Title: Oryza sativa Hexosyltransferase (OJ1165_F02.103) [A0A5S6R7K3]

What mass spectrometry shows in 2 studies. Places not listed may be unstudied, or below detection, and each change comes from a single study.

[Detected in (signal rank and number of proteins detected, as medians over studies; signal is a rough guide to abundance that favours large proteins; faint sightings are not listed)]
* leaf: rank 4200 of 7800 (1 study)

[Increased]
* 150 mM NaCl (6 h) vs untreated [leaves of two-week-old hydroponically grown rice plants]: 9.5-fold (n=3)
* 150 mM NaCl (12 h) vs untreated [leaves of two-week-old hydroponically grown rice plants]: 4-fold (n=3)